== Polar metabolites in female mouse liver methanol extract, negative-ion HILIC LC-MS ==

Small molecules were extracted from snap-frozen livers of female mice with cold 80% methanol and analysed by hydrophilic-interaction chromatography with negative-ion mass spectrometry. The extracts served as the cellular metabolite mixture in experiments testing which metabolites become enriched inside phase-separated protein condensates.

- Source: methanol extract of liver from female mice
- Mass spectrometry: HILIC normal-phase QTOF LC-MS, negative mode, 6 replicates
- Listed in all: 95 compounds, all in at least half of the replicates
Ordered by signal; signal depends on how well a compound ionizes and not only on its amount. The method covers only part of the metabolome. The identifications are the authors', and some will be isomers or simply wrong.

Taurine; UDP-Glucose; Inosine; 5-Oxoproline; ADP-ribose; UDP-N-acetylglucosamine; Citric acid; Glucose; Glutathione disulfide; N-Acetylaspartic acid; Taurodeoxycholic acid; myo-Inositol; Uric acid; Pyruvic acid; NADH; Valine; Leucine; Thiosulfuric acid; Allantoin; Uridine; 2-Hydroxybutyric acid; Indoxyl sulfate; Glycerophosphoinositol; Threonine; Isoleucine; Phenylalanine; AMP.
Glutamic acid; Erythrose; Tyrosine; Galacturonic acid; UMP; N-Acetylneuraminic acid; Serine; Proline; Pantothenic acid; FAD; Guanosine; Succinyladenosine; Glycerophosphoserine; 3-Hydroxybutyric acid; Sorbitol; Methionine; Tryptophan; ADP; Dehydroascorbic acid; Cholesterol sulfate; 2-Methylcitric acid; Thiamine; 3-Hydroxy-3-methylglutaric acid; Acetoacetic acid; ATP; Lysine; Glycine.
Histidine; 4-Pyridoxic acid; Ascorbic acid; Ergothioneine; N-Acetylcysteine; 2-Aminoisobutyric acid; Ophthalmic acid; 2-Aminoadipic acid; 2-Oxoglutaric acid; Adenine; 3-Aminoisobutyric acid; Sucrose; Sulfite; N-Acetylmannosamine; Fructose 6-phosphate; 3-Phosphoglyceric acid; Glucose 6-phosphate; Lactose; Hypotaurine; SAICAR; CDP-choline; Phosphoethanolamine; Taurolithocholic acid; Thymidine; 4-Aminobutyric acid; Imidazoleacetic acid; Citrulline.
Cytidine; ST 21:3;O5; Adenosine; Tyramine; Pipecolic acid; Dihydrobiopterin; 5'-Methylthioadenosine; Saccharopine; 1-Methyladenosine; Pyrrole-2-carboxylic acid; Cysteine-glutathione disulfide; S-Adenosylhomocysteine; Dimethylarginine; S-Lactoylglutathione.

Taurine, a sulfur amino acid that the liver also conjugates to bile acids, gives the strongest signal, and the taurine-conjugated bile acid taurodeoxycholate is prominent as well. Nucleotide sugars used for glycogen synthesis and glycosylation (UDP-glucose, UDP-N-acetylglucosamine) rank near the top alongside glutathione disulfide, 5-oxoproline from the glutathione cycle, and purine breakdown products such as inosine, uric acid and allantoin. Signal strength differs between compounds for reasons other than amount, so the ordering is only a rough guide to abundance.